**APBB1IP, Amyloid beta precursor protein binding family B member 1 interacting protein in Sus scrofa [A0A286ZVU8]**

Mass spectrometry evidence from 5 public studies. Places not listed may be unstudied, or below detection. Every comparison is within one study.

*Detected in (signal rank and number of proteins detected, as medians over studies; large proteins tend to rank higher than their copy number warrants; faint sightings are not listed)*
• airway leukocytes; no. 1200 of 2400 (1 study)
• peripheral blood mononuclear cells; no. 1400 of 2800 (1 study)
• distal colon; no. 1600 of 3200 (1 study)
• lung; no. 2300 of 6100 (1 study)
• lung; no. 2500 of 4600 (1 study)